**LOC100808324 Phosphotransferase in Glycine max**

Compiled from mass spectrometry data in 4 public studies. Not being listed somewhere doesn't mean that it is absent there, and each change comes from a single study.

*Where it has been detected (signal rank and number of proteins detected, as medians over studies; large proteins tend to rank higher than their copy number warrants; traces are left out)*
* radicle  rank 770 of 3100 (1 study)
* root  rank 1700 of 5500 (1 study)
* leaf  rank 1000 of 1800 (2 studies, 800 to 1300)